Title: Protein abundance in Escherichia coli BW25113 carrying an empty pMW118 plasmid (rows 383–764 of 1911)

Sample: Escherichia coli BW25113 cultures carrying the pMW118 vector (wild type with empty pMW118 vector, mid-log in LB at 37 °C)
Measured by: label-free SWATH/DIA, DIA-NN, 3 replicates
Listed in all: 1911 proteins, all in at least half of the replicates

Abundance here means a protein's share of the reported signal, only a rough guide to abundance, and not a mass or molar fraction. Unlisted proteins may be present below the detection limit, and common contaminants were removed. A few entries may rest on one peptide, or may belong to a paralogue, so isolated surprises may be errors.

Anaerobic glycerol-3-phosphate dehydrogenase subunit A (glpA): 0.035%; Pole-localizer protein TmaR (tmaR): 0.035%; Protein YdgH (ydgH): 0.035%; Membrane protein insertase YidC (yidC): 0.035%; Prophage lipoprotein Bor homolog (borD): 0.035%; tRNA threonylcarbamoyladenosine biosynthesis protein TsaB (tsaB): 0.035%; Modulator of FtsH protease HflK (hflK): 0.035%; Transcriptional repressor MprA (mprA): 0.035%; Modulator of FtsH protease HflC (hflC): 0.035%; Elongation factor 4 (lepA): 0.035%; Phosphoserine aminotransferase (serC): 0.035%; Histidine--tRNA ligase (hisS): 0.035%; Oligopeptide transport ATP-binding protein OppF (oppF): 0.034%; ATP synthase epsilon chain (atpC): 0.034%; DNA-binding dual transcriptional regulator OmpR (ompR): 0.034%.
Periplasmic chaperone PpiD (ppiD): 0.034%; Methionine aminopeptidase (map): 0.034%; ATP-dependent lipid A-core flippase (msbA): 0.034%; tRNA-2-methylthio-N(6)-dimethylallyladenosine synthase (miaB): 0.034%; 6-phosphogluconolactonase (pgl): 0.034%; D-alanine--D-alanine ligase A (ddlA): 0.033%; Outer membrane protein assembly factor BamB (bamB): 0.033%; Succinate dehydrogenase iron-sulfur subunit (sdhB): 0.033%; Bifunctional protein HldE (hldE): 0.033%; Maltose/maltodextrin import ATP-binding protein MalK (malK): 0.033%; 3-methyl-2-oxobutanoate hydroxymethyltransferase (panB): 0.033%; Glycine betaine/proline betaine transport system ATP-binding protein ProV (proV): 0.033%; Ecotin (eco): 0.033%; tRNA-modifying protein YgfZ (ygfZ): 0.033%; Ribonuclease E (rne): 0.033%.
Glycine betaine/proline betaine-binding periplasmic protein (proX): 0.033%; Cell division topological specificity factor (minE): 0.032%; Exoribonuclease 2 (rnb): 0.032%; Formate dehydrogenase, nitrate-inducible, major subunit (fdnG/fdoG): 0.032%; Elongation factor P-like protein (yeiP): 0.032%; 1-phosphofructokinase (fruK): 0.032%; Multidrug efflux pump subunit AcrB (acrB): 0.032%; Formate dehydrogenase-O major subunit (fdoG): 0.032%; Trk system potassium uptake protein TrkG (trkG/clpB): 0.032%; Peptide deformylase (def): 0.032%; Uridylate kinase (pyrH): 0.031%; Tol-Pal system protein TolB (tolB): 0.031%; Arginine--tRNA ligase (argS): 0.031%; Osmotically-inducible protein Y (osmY): 0.031%; Ribosomal large subunit pseudouridine synthase D (rluD): 0.031%.
GTPase ObgE/CgtA (obgE): 0.031%; Beta-1,6-galactofuranosyltransferase WbbI (wbbI): 0.031%; Delta-aminolevulinic acid dehydratase (hemB): 0.03%; Aspartate-semialdehyde dehydrogenase (asd): 0.03%; UPF0381 protein YfcZ (yfcZ): 0.03%; Ancillary SecYEG translocon subunit (yfgM): 0.03%; Anaerobic glycerol-3-phosphate dehydrogenase subunit B (glpB): 0.03%; Oxidoreductase UcpA (ucpA): 0.03%; Probable Fe(2+)-trafficking protein (yggX): 0.029%; Deoxyuridine 5'-triphosphate nucleotidohydrolase (dut): 0.029%; Fructose-1,6-bisphosphatase class 1 (fbp): 0.029%; Glutamate decarboxylase alpha (gadA/gadB): 0.029%; Osmotically-inducible putative lipoprotein OsmE (osmE): 0.029%; Outer membrane protein assembly factor BamE (bamE): 0.028%; Glyoxylate/hydroxypyruvate reductase A (ghrA): 0.028%.
PTS system fructose-specific EIIB'BC component (fruA): 0.028%; Protein YihD (yihD): 0.028%; ATP-dependent RNA helicase RhlB (rhlB): 0.028%; Probable L,D-transpeptidase YbiS (ybiS): 0.028%; Outer membrane protein X (ompX): 0.028%; PhoH-like protein (ybeZ): 0.028%; Leucine-responsive regulatory protein (lrp): 0.028%; Tyrosine--tRNA ligase (tyrS): 0.028%; GTPase Era (era): 0.027%; Cytosol aminopeptidase (pepA): 0.027%; D-serine dehydratase (dsdA): 0.027%; Glycerol-3-phosphate acyltransferase (plsB): 0.027%; Fe/S biogenesis protein NfuA (nfuA): 0.027%; L-lactate dehydrogenase (lldD): 0.027%; Maltoporin (lamB): 0.027%.
Peptidyl-prolyl cis-trans isomerase C (ppiC): 0.027%; Formate dehydrogenase-O iron-sulfur subunit (fdoH): 0.027%; Xaa-Pro dipeptidase (pepQ): 0.027%; Dihydroneopterin triphosphate 2'-epimerase (folX): 0.027%; Small heat shock protein IbpA (ibpA): 0.026%; Uncharacterized tRNA/rRNA methyltransferase YfiF (yfiF): 0.026%; Carbamoyl phosphate synthase small chain (carA): 0.026%; Dihydroorotase (pyrC): 0.026%; Signal recognition particle receptor FtsY (ftsY): 0.026%; Sigma factor-binding protein Crl (crl): 0.026%; Fe(3+) dicitrate transport protein FecA (fecA): 0.026%; Protein FdhE (fdhE): 0.026%; 1,4-dihydroxy-2-naphthoyl-CoA synthase (menB): 0.026%; N-acetylneuraminate anomerase NanQ (nanQ): 0.026%; Cytidine deaminase (cdd): 0.026%.
Peptidase B (pepB): 0.026%; Protein GnsB (gnsB): 0.026%; Regulator of ribonuclease activity A (rraA): 0.026%; Soluble pyridine nucleotide transhydrogenase (sthA): 0.026%; GTPase Der (der): 0.026%; Oxygen-insensitive NAD(P)H nitroreductase (nfsB): 0.025%; Intermembrane phospholipid transport system binding protein MlaC (mlaC): 0.025%; Lactoylglutathione lyase (gloA): 0.025%; Large ribosomal RNA subunit accumulation protein YceD (yceD): 0.025%; Type I restriction enzyme EcoKI methylase subunit (hsdM): 0.025%; Multiphosphoryl transfer protein (fruB): 0.025%; L-cystine transporter TcyP (tcyP): 0.025%; dITP/XTP pyrophosphatase (rdgB): 0.025%; Ubiquinone/menaquinone biosynthesis C-methyltransferase UbiE (ubiE): 0.025%; Methionyl-tRNA formyltransferase (fmt): 0.025%.
PTS system glucitol/sorbitol-specific EIIB component (srlE): 0.025%; Xaa-Pro aminopeptidase (pepP): 0.025%; Oligopeptidase A (prlC): 0.025%; PEP-dependent dihydroxyacetone kinase, ADP-binding subunit DhaL (dhaL): 0.025%; D-methionine-binding lipoprotein MetQ (metQ): 0.025%; Bifunctional protein PutA (putA): 0.024%; NAD(P)H-flavin reductase (fre): 0.024%; Endoribonuclease YicC (yicC): 0.024%; Glutamine-binding periplasmic protein (glnH): 0.024%; Malate synthase A (aceB): 0.024%; Protein YhgF (yhgF): 0.024%; Protein YjdM (yjdM): 0.024%; Ribonucleoside-diphosphate reductase 1 subunit beta (nrdB): 0.024%; UDP-3-O-(3-hydroxymyristoyl)glucosamine N-acyltransferase (lpxD): 0.024%; Nitrate/nitrite response regulator protein NarL (narL): 0.024%.
NADPH-dependent aldehyde reductase YqhD (yqhD): 0.024%; Glycerol uptake facilitator protein (glpF): 0.024%; tRNA (cytidine/uridine-2'-O-)-methyltransferase TrmJ (trmJ): 0.024%; Tail-specific protease (prc): 0.023%; Mannonate dehydratase (uxuA): 0.023%; Metalloprotease PmbA (pmbA): 0.023%; Formyltetrahydrofolate deformylase (purU): 0.023%; Regulator of ribonuclease activity B (rraB): 0.023%; Phosphoribosylaminoimidazole-succinocarboxamide synthase (purC): 0.023%; Pyridoxal phosphate homeostasis protein (yggS): 0.023%; Ribulose-phosphate 3-epimerase (rpe): 0.023%; Selenide, water dikinase (selD): 0.023%; Thiol:disulfide interchange protein DsbA (dsbA): 0.023%; Uncharacterized protein YqjD (yqjD): 0.023%; Glyoxylate/hydroxypyruvate reductase B (ghrB): 0.023%.
Inner membrane protein YlaC (ylaC): 0.023%; ATP-dependent RNA helicase SrmB (srmB): 0.023%; tRNA sulfurtransferase (thiI): 0.023%; Ribosomal large subunit pseudouridine synthase B (rluB): 0.023%; NH(3)-dependent NAD(+) synthetase (nadE): 0.022%; Ubiquinone biosynthesis accessory factor UbiK (ubiK): 0.022%; Thymidine phosphorylase (deoA): 0.022%; Iron-sulfur cluster carrier protein (mrp): 0.022%; 6-phospho-beta-glucosidase BglA (bglA): 0.022%; Chain length determinant protein (wzzB): 0.022%; Potassium binding protein Kbp (kbp): 0.022%; Probable GTP-binding protein EngB (engB): 0.022%; Transcriptional regulatory protein RcsB (rcsB): 0.022%; Pyrimidine/purine nucleotide 5'-monophosphate nucleosidase (ppnN): 0.022%; 3,4-dihydroxy-2-butanone 4-phosphate synthase (ribB): 0.022%.
HTH-type transcriptional regulator IscR (iscR): 0.022%; Ribonuclease 3 (rnc): 0.022%; Putative acyl-CoA thioester hydrolase YbhC (ybhC): 0.022%; NAD-dependent malic enzyme (maeA): 0.021%; Chaperone protein YcdY (ycdY): 0.021%; GMP reductase (guaC): 0.021%; UPF0352 protein YejL (yejL): 0.021%; UDP-N-acetylmuramate--L-alanyl-gamma-D-glutamyl-meso-2,6-diaminoheptandioate ligase (mpl): 0.021%; DNA topoisomerase 4 subunit A (parC): 0.021%; 1-deoxy-D-xylulose-5-phosphate synthase (dxs): 0.021%; DNA topoisomerase 1 (topA): 0.021%; Exodeoxyribonuclease III (xthA): 0.021%; UDP-glucose 4-epimerase (galE): 0.021%; Galactokinase (galK): 0.021%; Outer membrane protein assembly factor BamC (bamC): 0.021%.
Fumarate and nitrate reduction regulatory protein (fnr): 0.021%; Carbamoyl phosphate synthase large chain (carB): 0.021%; Ribosomal protein uS12 methylthiotransferase RimO (rimO): 0.021%; Molybdenum cofactor biosynthesis protein B (moaB): 0.021%; NAD(P) transhydrogenase subunit alpha (pntA): 0.021%; Peptidoglycan D,D-transpeptidase FtsI (ftsI): 0.021%; Bacterioferritin (bfr): 0.021%; Probable transcriptional regulatory protein YeeN (yeeN): 0.021%; Putative RNA-binding protein YbcJ (ybcJ): 0.021%; Bifunctional protein GlmU (glmU): 0.021%; Cytidylate kinase (cmk): 0.021%; Universal stress protein UP12 (uspG): 0.021%; Uncharacterized protein YfgD (yfgD): 0.02%; Glutathione synthetase (gshB): 0.02%; Protein YgiW (ygiW): 0.02%.
N-acetylglucosamine-6-phosphate deacetylase (nagA): 0.02%; Sensor histidine kinase YpdA (ypdA/clpB/cusC): 0.02%; 2Fe-2S ferredoxin (fdx): 0.02%; Peptidyl-tRNA hydrolase (pth): 0.02%; 4-hydroxy-3-methylbut-2-en-1-yl diphosphate synthase (flavodoxin) (ispG): 0.02%; Riboflavin synthase (ribC): 0.02%; Intermembrane phospholipid transport system binding protein MlaD (mlaD): 0.02%; Hemolysin expression-modulating protein Hha (hha): 0.02%; Protein YciN (yciN): 0.02%; UPF0325 protein YaeH (yaeH): 0.02%; Mannose-6-phosphate isomerase (manA): 0.02%; Transcriptional regulatory protein CpxR (cpxR): 0.02%; Magnesium-transporting ATPase, P-type 1 (mgtA): 0.02%; Thiol:disulfide interchange protein DsbC (dsbC): 0.02%; Respiratory nitrate reductase 1 beta chain (narH/narY): 0.019%.
Phosphoenolpyruvate carboxylase (ppc): 0.019%; Ribosome maturation factor RimP (rimP): 0.019%; Outer-membrane lipoprotein carrier protein (lolA): 0.019%; Protein YchN (ychN): 0.019%; GTP cyclohydrolase-2 (ribA): 0.019%; Chromosome partition protein MukB (mukB): 0.019%; Der GTPase-activating protein YihI (yihI): 0.019%; Fumarate reductase flavoprotein subunit (frdA): 0.019%; Uncharacterized lipoprotein YedD (yedD): 0.019%; Probable lipoprotein YiaD (yiaD): 0.019%; Ribosomal RNA large subunit methyltransferase I (rlmI): 0.019%; Probable quinol monooxygenase YgiN (ygiN): 0.019%; 2-C-methyl-D-erythritol 2,4-cyclodiphosphate synthase (ispF): 0.019%; Entericidin B (ecnB): 0.019%; D-amino acid dehydrogenase (dadA): 0.019%.
Uncharacterized N-acetyltransferase YhbS (yhbS): 0.019%; Ribosomal RNA small subunit methyltransferase C (rsmC): 0.019%; Orotidine 5'-phosphate decarboxylase (pyrF): 0.019%; HTH-type transcriptional repressor PurR (purR): 0.019%; Porphobilinogen deaminase (hemC): 0.019%; Protein YdgA (ydgA): 0.019%; Pyrroline-5-carboxylate reductase (proC): 0.019%; Transcriptional regulatory protein PhoP (phoP): 0.019%; Outer membrane lipoprotein DolP (dolP): 0.019%; Ribosomal protein L11 methyltransferase (prmA): 0.018%; Glutamate 5-kinase (proB): 0.018%; Cell division protein DamX (damX): 0.018%; Vitamin B12 transporter BtuB (btuB): 0.018%; Guanylate kinase (gmk): 0.018%; dTDP-4-dehydrorhamnose 3,5-epimerase (rfbC): 0.018%.
Putative ABC transporter arginine-binding protein 2 (artI): 0.018%; GTP cyclohydrolase 1 (folE): 0.018%; tRNA-cytidine(32) 2-sulfurtransferase (ttcA): 0.018%; Acid stress protein IbaG (ibaG): 0.018%; SsrA-binding protein (smpB): 0.018%; C4-dicarboxylate transporter DcuA (dcuA): 0.018%; Methylglyoxal synthase (mgsA): 0.018%; Peroxiredoxin OsmC (osmC): 0.018%; Succinate dehydrogenase hydrophobic membrane anchor subunit (sdhD): 0.018%; Uncharacterized protein YfcL (yfcL): 0.018%; Zinc chaperone YjiA (yjiA): 0.018%; Aldose 1-epimerase (galM): 0.018%; Spermidine/putrescine import ATP-binding protein PotA (potA): 0.018%; Oligoribonuclease (orn): 0.018%; Gamma-glutamyl phosphate reductase (proA): 0.017%.
Bifunctional aspartokinase/homoserine dehydrogenase 1 (thrA): 0.017%; Adenosine deaminase (add): 0.017%; Flavodoxin 1 (fldA): 0.017%; NADH-quinone oxidoreductase subunit H (nuoH): 0.017%; Glucokinase (glk): 0.017%; Pyrimidine-specific ribonucleoside hydrolase RihA (rihA): 0.017%; Dye-decolorizing peroxidase YfeX (yfeX): 0.017%; UPF0434 protein YcaR (ycaR): 0.017%; Uridine kinase (udk): 0.017%; Lipopolysaccharide export system protein LptA (lptA): 0.017%; Probable acrylyl-CoA reductase AcuI (acuI): 0.017%; Iron-binding protein IscA (iscA): 0.017%; Formate dehydrogenase, nitrate-inducible, iron-sulfur subunit (fdnH/fdoH): 0.017%; Beta sliding clamp (dnaN): 0.017%; Farnesyl diphosphate synthase (ispA): 0.017%.
Pantothenate synthetase (panC): 0.017%; Erythronate-4-phosphate dehydrogenase (pdxB): 0.017%; Dual-specificity RNA methyltransferase RlmN (rlmN): 0.017%; Pyridoxine/pyridoxal/pyridoxamine kinase (pdxK): 0.017%; Protein CreA (creA): 0.017%; Chromosome partition protein MukE (mukE): 0.016%; GTP cyclohydrolase 1 type 2 homolog (ybgI): 0.016%; Glycine betaine/proline betaine transport system permease protein ProW (proW): 0.016%; Fumarate reductase iron-sulfur subunit (frdB): 0.016%; Cytochrome bd-I ubiquinol oxidase subunit 2 (cydB): 0.016%; Recombination-associated protein RdgC (rdgC): 0.016%; Molybdopterin molybdenumtransferase (moeA): 0.016%; Cytoskeleton protein RodZ (rodZ): 0.016%; Queuine tRNA-ribosyltransferase (tgt): 0.016%; Probable ATP-binding protein YbiT (ybiT): 0.016%.
Uncharacterized protein YibL (yibL): 0.016%; Putative acid--amine ligase YgiC (ygiC): 0.016%; 3-deoxy-manno-octulosonate cytidylyltransferase (kdsB): 0.016%; Signal peptidase I (lepB): 0.016%; LPS-assembly protein LptD (lptD): 0.016%; Protein MioC (mioC): 0.016%; CDP-diacylglycerol--serine O-phosphatidyltransferase PssA (pssA): 0.016%; Thiosulfate sulfurtransferase PspE (pspE): 0.016%; Acyl-[acyl-carrier-protein]--UDP-N-acetylglucosamine O-acyltransferase (lpxA): 0.016%; L-cystine-binding protein TcyJ (tcyJ): 0.016%; Exodeoxyribonuclease 7 small subunit (xseB): 0.016%; tRNA-specific 2-thiouridylase MnmA (mnmA): 0.016%; Chaperedoxin (cnoX): 0.016%; Glutathione reductase (gor): 0.015%; 3-mercaptopyruvate sulfurtransferase (sseA): 0.015%.
tRNA hydroxylation protein P (trhP): 0.015%; Selenocysteine-specific elongation factor (selB): 0.015%; UPF0149 protein YgfB (ygfB): 0.015%; Universal stress protein F (uspF): 0.015%; UDP-N-acetylmuramate--L-alanine ligase (murC): 0.015%; USG-1 protein (usg): 0.015%; Putative NAD(P)H nitroreductase YdjA (ydjA): 0.015%; NAD(P) transhydrogenase subunit beta (pntB): 0.015%; 4-hydroxy-tetrahydrodipicolinate reductase (dapB): 0.015%; Oxygen-insensitive NADPH nitroreductase (nfsA): 0.015%; Ribonuclease G (rng): 0.015%; NADH-quinone oxidoreductase subunit M (nuoM): 0.015%; Ribosomal small subunit pseudouridine synthase A (rsuA): 0.015%; Glycerol-3-phosphate regulon repressor (glpR): 0.015%; Protein YhfA (yhfA): 0.015%.
HTH-type transcriptional regulator KdgR (kdgR): 0.015%; PTS system mannose-specific EIID component (manZ): 0.015%; 2-hydroxy-3-oxopropionate reductase (garR): 0.015%; ATP-dependent Clp protease ATP-binding subunit ClpA (clpA): 0.015%; Cell division coordinator CpoB (cpoB): 0.014%; Ribonuclease R (rnr): 0.014%; D-lactate dehydrogenase (ldhA): 0.014%; N-acetylmannosamine kinase (nanK): 0.014%; Ribosomal large subunit pseudouridine synthase C (rluC): 0.014%; Protease HtpX (htpX): 0.014%; Phage shock protein A (pspA): 0.014%; Ribosomal RNA small subunit methyltransferase B (rsmB): 0.014%; UDP-N-acetylmuramoyl-L-alanyl-D-glutamate--2,6-diaminopimelate ligase (murE): 0.014%; Nitrate/nitrite antiporter NarK (narK): 0.014%; Sugar phosphatase YidA (yidA): 0.014%.
Intermembrane phospholipid transport system lipoprotein MlaA (mlaA): 0.014%; PEP-dependent dihydroxyacetone kinase, dihydroxyacetone-binding subunit DhaK (dhaK): 0.014%; S-adenosylmethionine:tRNA ribosyltransferase-isomerase (queA): 0.014%; Alpha-ketoglutarate permease (kgtP): 0.014%; Esterase FrsA (frsA): 0.014%; Hexitol phosphatase B (hxpB): 0.014%; Dihydroorotate dehydrogenase (quinone) (pyrD): 0.014%; tRNA pseudouridine synthase D (truD): 0.014%; Oxidoreductase YdhF (ydhF): 0.014%; Low specificity L-threonine aldolase (ltaE): 0.014%; Protein HemY (hemY): 0.014%; Uncharacterized protein YqcC (yqcC): 0.014%; Penicillin-binding protein activator LpoA (lpoA): 0.014%; Protein HemX (hemX): 0.014%; Dual-action ribosomal maturation protein DarP (darP): 0.014%.
Octaprenyl diphosphate synthase (ispB): 0.014%; Uncharacterized protein YecJ (yecJ): 0.013%; Anaerobic glycerol-3-phosphate dehydrogenase subunit C (glpC): 0.013%; Protein YffB (yffB): 0.013%; NAD(P)H dehydrogenase (quinone) (wrbA): 0.013%; dCTP deaminase (dcd): 0.013%; tRNA N6-adenosine threonylcarbamoyltransferase (tsaD): 0.013%; UPF0502 protein YceH (yceH): 0.013%; Carboxy-S-adenosyl-L-methionine synthase (cmoA): 0.013%; Ribosomal protein uL3 glutamine methyltransferase (prmB): 0.013%; Protein IscX (iscX): 0.013%; Phosphatidylserine decarboxylase proenzyme (psd): 0.013%; Pyrimidine/purine nucleoside phosphorylase (ppnP): 0.013%; Gamma-glutamylcyclotransferase family protein YtfP (ytfP): 0.013%; Nucleoside permease NupC (nupC): 0.013%.
Free methionine-R-sulfoxide reductase (msrC): 0.013%; Phosphoglycolate phosphatase (gph): 0.013%; Ribosome association toxin RatA (ratA): 0.013%; Uncharacterized protein YecF (yecF): 0.013%; Pyruvate formate-lyase 1-activating enzyme (pflA): 0.013%; Histidine-binding periplasmic protein (hisJ): 0.013%; Galactose/methyl galactoside import ATP-binding protein MglA (mglA): 0.013%; Penicillin-binding protein activator LpoB (lpoB): 0.013%; Poly(A) polymerase I (pcnB): 0.013%; Metalloprotease TldD (tldD): 0.013%; Outer membrane lipoprotein RcsF (rcsF): 0.013%; Septum site-determining protein MinC (minC): 0.013%; UPF0482 protein YnfB (ynfB): 0.013%; L-asparaginase 2 (ansB): 0.013%; tRNA (guanine-N(1)-)-methyltransferase (trmD): 0.013%.
Ribosomal RNA small subunit methyltransferase H (rsmH): 0.013%; 7alpha-hydroxysteroid dehydrogenase (hdhA): 0.013%; Ribosomal silencing factor RsfS (rsfS): 0.013%; Cell division protein FtsA (ftsA): 0.013%; Outer-membrane lipoprotein LolB (lolB): 0.013%; Ribokinase (rbsK): 0.013%; tRNA pseudouridine synthase B (truB): 0.013%; Nucleoid-associated protein YejK (yejK): 0.013%; Uncharacterized protein YbjX (ybjX): 0.013%; Phosphate import ATP-binding protein PstB (pstB): 0.012%; Putative sulfur carrier protein YedF (yedF): 0.012%; Thymidylate synthase (thyA): 0.012%; DNA-binding transcriptional dual regulator NagC (nagC): 0.012%; Uncharacterized ABC transporter ATP-binding protein YejF (yejF/oppD): 0.012%; Glucose-1-phosphatase (agp): 0.012%.
Chaperone protein HscA (hscA): 0.012%; 2-dehydro-3-deoxygluconokinase (kdgK): 0.012%; Multifunctional Ser/Thr-tRNA deacylase ProXp-y (proXp-y): 0.012%; 5'/3'-nucleotidase SurE (surE): 0.012%; Flavohemoprotein (hmp): 0.012%; Phosphoribosylformylglycinamidine synthase (purL): 0.012%; Peptidyl-prolyl cis-trans isomerase A (ppiA): 0.012%.